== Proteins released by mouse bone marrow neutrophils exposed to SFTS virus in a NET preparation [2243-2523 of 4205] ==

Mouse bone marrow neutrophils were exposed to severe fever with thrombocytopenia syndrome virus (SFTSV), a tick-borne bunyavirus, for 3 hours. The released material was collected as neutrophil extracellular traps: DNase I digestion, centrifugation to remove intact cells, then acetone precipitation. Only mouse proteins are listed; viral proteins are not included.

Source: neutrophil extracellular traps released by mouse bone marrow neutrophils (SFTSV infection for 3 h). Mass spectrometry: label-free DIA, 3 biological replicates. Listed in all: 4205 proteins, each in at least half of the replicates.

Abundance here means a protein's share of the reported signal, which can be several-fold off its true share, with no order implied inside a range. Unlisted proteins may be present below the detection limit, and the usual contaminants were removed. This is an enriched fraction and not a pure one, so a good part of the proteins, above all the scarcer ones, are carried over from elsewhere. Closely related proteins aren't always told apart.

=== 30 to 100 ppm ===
- RIKEN cDNA 4931406C07 gene (4931406C07Rik)
- ATP-binding cassette sub-family F member 2 (Abcf2)
- Putative protein-lysine deacylase ABHD14B (Abhd14b)
- 3-ketoacyl-CoA thiolase, mitochondrial (Acaa2)
- Lysosomal acid phosphatase (Acp2)
- Disintegrin and metalloproteinase domain-containing protein 8 (Adam8)
- Protein argonaute-1 (Ago1)
- Delta-1-pyrroline-5-carboxylate dehydrogenase, mitochondrial (Aldh4a1)
- Arfaptin-1 (Arfip1)
- Arginase-2, mitochondrial (Arg2)
- Rho GTPase-activating protein 17 (Arhgap17)
- Armadillo repeat-containing protein 8 (Armc8)
- Autophagy-related protein 9A (Atg9a)
- Coiled-coil domain-containing protein 124 (Ccdc124)
- Coiled-coil domain-containing protein 43 (Ccdc43)
- Protein Daple (Ccdc88c)
- Coiled-coil domain-containing protein 93 (Ccdc93)
- CD82 antigen (Cd82)
- Cyclin-dependent kinase 6 (Cdk6)
- Cell adhesion molecule CEACAM1 (Ceacam1)
- CCAAT/enhancer-binding protein beta (Cebpb)
- CCAAT/enhancer-binding protein epsilon (Cebpe)
- Carboxylic ester hydrolase (Ces2g)
- Cyclin-dependent kinases regulatory subunit 2 (Cks2)
- Protein canopy homolog 3 (Cnpy3)
- Catechol O-methyltransferase (Comt)
- Carboxypeptidase N catalytic chain (Cpn1)
- Granulocyte-macrophage colony-stimulating factor receptor subunit alpha (Csf2ra)
- C-terminal-binding protein 2 (Ctbp2)
- Catenin beta-1 (Ctnnb1)
- CXXC motif containing zinc binding protein (Czib)
- Dachshund homolog 1 (Dach1)
- Lariat debranching enzyme (Dbr1)
- Deoxycytidine kinase (Dck)
- DENN domain-containing protein 4B (Dennd4b)
- Dedicator of cytokinesis protein 5 (Dock5)
- Diphthine methyltransferase (Dph7)
- Eukaryotic translation initiation factor 4 gamma 2 (Eif4g2)
- Eukaryotic translation initiation factor 4 gamma 3 (Eif4g3)
- Elongator complex protein 3 (Elp3)
- Exocyst complex component 5 (Exoc5)
- Exosome complex component RRP4 (Exosc2)
- Exosome complex exonuclease RRP42 (Exosc7)
- Exostosin-2 (Ext2)
- Protein FAM32A (Fam32a)
- Protein FAM98B (Fam98b)
- Prolyl endopeptidase FAP (Fap)
- Fructose-1,6-bisphosphatase 1 (Fbp1)
- FH1/FH2 domain-containing protein 1 (Fhod1)
- Mitochondrial fission 1 protein (Fis1)
- Ras GTPase-activating protein-binding protein 2 (G3bp2)
- N-acetylgalactosamine kinase (Galk2)
- Growth arrest-specific protein 7 (Gas7)
- Mannose-1-phosphate guanylyltransferase regulatory subunit alpha (Gmppa)
- GMP reductase 1 (Gmpr)
- Guanine nucleotide-binding protein-like 1 (Gnl1)
- G protein-coupled receptor kinase 6 (Grk6)
- GDH/6PGL endoplasmic bifunctional protein (H6pd)
- Trifunctional enzyme subunit beta, mitochondrial (Hadhb)
- Histone acetyltransferase type B catalytic subunit (Hat1)
- E3 ubiquitin-protein ligase HECTD1 (Hectd1)
- Histone PARylation factor 1 (Hpf1)
- Estradiol 17-beta-dehydrogenase 11 (Hsd17b11)
- Isocitrate dehydrogenase [NAD] subunit gamma 1, mitochondrial (Idh3g)
- Kelch domain-containing protein 4 (Klhdc4)
- Importin subunit alpha-4 (Kpna3)
- Laminin subunit beta-1 (Lamb1)
- Galectin-9 (Lgals9)
- Latent-transforming growth factor beta-binding protein 3 (Ltbp3)
- Epididymis-specific alpha-mannosidase (Man2b2)
- Beta-mannosidase (Manba)
- Dual specificity mitogen-activated protein kinase kinase 4 (Map2k4)
- MAP7 domain-containing protein 1 (Map7d1)
- MAP kinase-activated protein kinase 3 (Mapkapk3)
- Microtubule-associated serine/threonine-protein kinase 3 (Mast3)
- Muscleblind-like protein 1 (Mbnl1)
- Microfibrillar-associated protein 1A (Mfap1a/Mfap1b)
- Mixed lineage kinase domain-like protein (Mlkl)
- Mannose-6-phosphate isomerase (Mpi)
- Unconventional myosin-Va (Myo5a)
- N-acylethanolamine-hydrolyzing acid amidase (Naaa)
- Baculoviral IAP repeat-containing protein 1f (Naip6/Naip2)
- Condensin complex subunit 1 (Ncapd2)
- Serine/threonine-protein kinase Nek9 (Nek9)
- Nuclear factor NF-kappa-B p105 subunit (Nfkb1)
- Peptide-N(4)-(N-acetyl-beta-glucosaminyl)asparagine amidase (Ngly1)
- Protein NipSnap homolog 3B (Nipsnap3b)
- Nucleoside diphosphate kinase 3 (Nme3)
- Nucleolar protein 58 (Nop58)
- RNA cytosine C(5)-methyltransferase NSUN2 (Nsun2)
- NudC domain-containing protein 3 (Nudcd3)
- Bis(5'-nucleosyl)-tetraphosphatase [asymmetrical] (Nudt2)
- Nucleoporin Nup43 (Nup43)
- 2'-5'-oligoadenylate synthase 3 (Oas3)
- Oxidized low-density lipoprotein receptor 1 (Olr1)
- Succinyl-CoA:3-ketoacid coenzyme A transferase 1, mitochondrial (Oxct1)
- Phosphoenolpyruvate carboxykinase [GTP], mitochondrial (Pck2)
- Platelet-derived growth factor C (Pdgfc)
- Sister chromatid cohesion protein PDS5 homolog B (Pds5b)
- Phosphorylase b kinase gamma catalytic chain, liver/testis isoform (Phkg2)
- Phosphatidylinositol 4,5-bisphosphate 3-kinase catalytic subunit beta isoform (Pik3cb)
- Protein PML (Pml)
- Serine/threonine-protein phosphatase PP1-gamma catalytic subunit (Ppp1cc)
- Protein phosphatase 1 regulatory subunit 12C (Ppp1r12c)
- Protein phosphatase 1 regulatory subunit 14B (Ppp1r14b)
- U4/U6 small nuclear ribonucleoprotein Prp31 (Prpf31)
- Pre-mRNA-processing factor 40 homolog A (Prpf40a)
- 26S proteasome non-ATPase regulatory subunit 10 (Psmd10)
- Receptor-type tyrosine-protein phosphatase gamma (Ptprg)
- Protein C19orf12 homolog (Q8WUR0)
- Ras-related protein Rab-19 (Rab19)
- Ras-related protein Rab-27B (Rab27b/Rab27a)
- Rab3 GTPase-activating protein non-catalytic subunit (Rab3gap2)
- Geranylgeranyl transferase type-2 subunit alpha (Rabggta)
- Rap1 GTPase-GDP dissociation stimulator 1 (Rap1gds1)
- Ras GTPase-activating protein 2 (Rasa2)
- Ras association domain-containing protein 5 (Rassf5)
- RNA-binding protein 10 (Rbm10)
- Replication factor C subunit 4 (Rfc4)
- Protein XRP2 (Rp2)
- Dolichyl-diphosphooligosaccharide--protein glycosyltransferase subunit 2 (Rpn2)
- Ribosomal protein S6 kinase alpha-2 (Rps6ka2)
- Ribosomal protein S6 kinase beta-1 (Rps6kb1)
- RNA 3'-terminal phosphate cyclase (RtcA)
- Protein adenylyltransferase SelO, mitochondrial (Selenoo)
- Semaphorin-3C (Sema3c)
- Solute carrier family 12 member 6 (Slc12a6)
- Survival of motor neuron-related-splicing factor 30 (Smndc1)
- Signal recognition particle subunit SRP54 (Srp54)
- SUZ RNA-binding domain-containing (Szrd1)
- Deoxyribonuclease TATDN1 (Tatdn1)
- Tubulin-specific chaperone D (Tbcd)
- Nucleolysin TIAR (Tial1)
- Mitochondrial import inner membrane translocase subunit Tim13 (Timm13)
- Tumor necrosis factor alpha-induced protein 3 (Tnfaip3)
- Tumor necrosis factor receptor superfamily member 1B (Tnfrsf1b)
- DNA topoisomerase 2-alpha (Top2a)
- Tumor protein p63-regulated gene 1-like protein (Tprg1l)
- tRNA (adenine(58)-N(1))-methyltransferase non-catalytic subunit TRM6 (Trmt6)
- Tubulin beta-4A chain (Tubb4a)
- Ubiquitin-like modifier-activating enzyme 5 (Uba5)
- Ubiquitin-like modifier-activating enzyme 6 (Uba6)
- von Willebrand factor (Vwf)
- Methylosome protein WDR77 (Wdr77)
- WD repeat-containing protein 91 (Wdr91)
- Exportin-4 (Xpo4)

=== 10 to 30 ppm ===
- Angio-associated migratory protein (Aamp)
- Lysophosphatidic acid phosphatase type 6 (Acp6)
- Adhesion G protein-coupled receptor G3 (Adgrg3)
- ADP-ribosylhydrolase ARH3 (Adprs)
- Adenylate kinase isoenzyme 1 (Ak1)
- Alpha-aminoadipic semialdehyde dehydrogenase (Aldh7a1)
- Methylthioribulose-1-phosphate dehydratase (Apip)
- E3 ubiquitin-protein ligase ARIH2 (Arih2)
- ADP-ribosylation factor-like protein 3 (Arl3)
- Sodium/potassium-transporting ATPase subunit beta-3 (Atp1b3)
- Plasma membrane calcium-transporting ATPase 1 (Atp2b1)
- ATP synthase F(1) complex subunit epsilon, mitochondrial (Atp5f1e)
- Bromodomain-containing protein 3 (Brd3)
- Protein BUD31 homolog (Bud31)
- Complement C1r-B subcomponent (C1rb/C1ra)
- Complement C5 (C5)
- Soluble calcium-activated nucleotidase 1 (Cant1)
- Coiled-coil domain-containing protein 22 (Ccdc22)
- Coiled-coil domain-containing protein 6 (Ccdc6)
- Cerebral cavernous malformations protein 2 homolog (Ccm2)
- Vacuolar fusion protein CCZ1 homolog (Ccz1)
- CMRF35-like molecule 1 (Cd300lf)
- Calcium homeostasis endoplasmic reticulum protein (Cherp)
- Chitotriosidase-1 (Chit1)
- Rab proteins geranylgeranyltransferase component A 1 (Chm)
- Anamorsin (Ciapin1)
- C-type lectin domain family 12 member A (Clec12a)
- CKLF-like MARVEL transmembrane domain-containing protein 7 (Cmtm7)
- CCR4-NOT transcription complex subunit 3 (Cnot3)
- COMM domain-containing protein 3 (Commd3)
- Peroxisomal carnitine O-octanoyltransferase (Crot)
- Di-N-acetylchitobiase (Ctbs)
- DCN1-like protein 1 (Dcun1d1)
- N(G),N(G)-dimethylarginine dimethylaminohydrolase 1 (Ddah1)
- ATP-dependent RNA helicase DHX29 (Dhx29)
- Dihydrolipoyl dehydrogenase, mitochondrial (Dld)
- Enhancer of mRNA-decapping protein 3 (Edc3)
- Enhancer of mRNA-decapping protein 4 (Edc4)
- Embigin (Emb)
- Emerin (Emd)
- Echinoderm microtubule-associated protein-like 3 (Eml3)
- Mammalian ependymin-related protein 1 (Epdr1)
- Exocyst complex component 2 (Exoc2)
- Exosome complex component RRP43 (Exosc8)
- FAS-associated death domain protein (Fadd)
- Low affinity immunoglobulin gamma Fc region receptor III (Fcgr3)
- Protein furry homolog (Fry)
- Transcriptional repressor p66-beta (Gatad2b)
- Golgi integral membrane protein 4 (Golim4)
- RAB6-interacting golgin (Gorab)
- Transcription initiation factor IIB (Gtf2b)
- Hsp70-binding protein 1 (Hspbp1)
- Huntingtin-interacting protein K (Hypk)
- Interferon-activable protein 204 (Ifi204)
- Interferon-induced 35 kDa protein homolog (Ifi35)
- Immunoglobulin-binding protein 1 (Igbp1)
- Interleukin-1 receptor-associated kinase 3 (Irak3)
- Importin subunit alpha-7 (Kpna6/Kpna1)
- Keratin, type I cytoskeletal 18 (Krt18)
- Leukocyte immunoglobulin-like receptor subfamily B member 4A (Lilrb4a)
- Leucine-rich repeat-containing protein 40 (Lrrc40)
- Macrophage-expressed gene 1 protein (Mpeg1)
- C-type mannose receptor 2 (Mrc2)
- Protein LYRIC (Mtdh)
- Myotubularin (Mtm1)
- Myeloid differentiation primary response protein MyD88 (Myd88)
- Myeloid-derived growth factor (Mydgf)
- Nck-associated protein 1 (Nckap1)
- E3 ubiquitin-protein ligase NEDD4-like (Nedd4l)
- Negative elongation factor D (Nelfcd)
- Neurogenic locus notch homolog protein 2 (Notch2)
- Nucleoplasmin-3 (Npm3)
- Nucleobindin-2 (Nucb2)
- NudC domain-containing protein 1 (Nudcd1)
- Tudor-interacting repair regulator protein (Nudt16l1)
- Phosphoprotein associated with glycosphingolipid-enriched microdomains 1 (Pag1)
- Programmed cell death protein 4 (Pdcd4)
- Phosphorylase b kinase regulatory subunit alpha, liver isoform (Phka2)
- Phosphatidylinositol 5-phosphate 4-kinase type-2 beta (Pip4k2b)
- Cytosolic phospholipase A2 (Pla2g4a)
- Platelet-activating factor acetylhydrolase (Pla2g7)
- Pleckstrin homology domain-containing family A member 2 (Plekha2)
- Plexin-B2 (Plxnb2)
- Pinin (Pnn)
- Neurabin-2 (Ppp1r9b)
- Serine/threonine-protein phosphatase 4 regulatory subunit 1 (Ppp4r1)
- Serine/threonine-protein phosphatase 6 regulatory subunit 2 (Ppp6r2)
- Thioredoxin-dependent peroxide reductase, mitochondrial (Prdx3)
- Prolyl endopeptidase-like (Prepl)
- Pre-mRNA-splicing factor 38A (Prpf38a)
- Proteasome assembly chaperone 4 (Psmg4)
- Phosphatidylinositol 3,4,5-trisphosphate 3-phosphatase and dual-specificity protein phosphatase PTEN (Pten)
- Receptor-type tyrosine-protein phosphatase F (Ptprf)
- KH domain-containing RNA-binding protein QKI (Qki)
- Geranylgeranyl transferase type-2 subunit beta (Rabggtb)
- Ribonucleoprotein PTB-binding 1 (Raver1)
- Proto-oncogene c-Rel (Rel)
- Replication factor C subunit 5 (Rfc5)
- Large ribosomal subunit protein eL43 (Rpl37a)
- Large ribosomal subunit protein eL38 (Rpl38)
- Ribosomal protein S6 kinase alpha-5 (Rps6ka5)
- Protein S100-A4 (S100a4)
- Scaffold attachment factor B2 (Safb2)
- Protein SEC13 homolog (Sec13)
- SEC24 homolog D, COPII coat complex component (Sec24d)
- Semaphorin-4A (Sema4a)
- Alpha-1-antitrypsin 1-2 (Serpina1b/Serpina1d/Serpina1e)
- Plasma protease C1 inhibitor (Serping1)
- SH2 domain-containing protein 3C (Sh2d3c)
- Endophilin-B2 (Sh3glb2)
- SHC SH2 domain-binding protein 1 (Shcbp1)
- Urea transporter 1 (Slc14a1)
- Cyclic GMP-AMP phosphodiesterase SMPDL3A (Smpdl3a)
- Sequestosome-1 (Sqstm1)
- SLIT-ROBO Rho GTPase-activating protein 2 (Srgap2)
- AMSH-like protease (Stambpl1)
- Serine/threonine-protein kinase 24 (Stk24)
- Syntaxin-11 (Stx11)
- Transcription elongation factor SPT4-A (Supt4h1a/Supt4h1b)
- Synaptogyrin-1 (Syngr1)
- Synaptophysin-like protein 1 (Sypl1)
- TBC1 domain family member 15 (Tbc1d15)
- Very-long-chain enoyl-CoA reductase (Tecr)
- Tuftelin-interacting protein 11 (Tfip11)
- Cell cycle control protein 50A (Tmem30a)
- EKC/KEOPS complex subunit Tprkb (Tprkb)
- Trafficking protein particle complex subunit 6B (Trappc6b)
- TRIO and F-actin-binding protein (Triobp)
- Terminal uridylyltransferase 7 (Tut7)
- Thymidylate synthase (Tyms)
- Protein unc-119 homolog A (Unc119)
- Ubiquitin carboxyl-terminal hydrolase 24 (Usp24)
- Protein VAC14 homolog (Vac14)
- WW domain-binding protein 11 (Wbp11)
- Zinc finger CCCH domain-containing protein 4 (Zc3h4)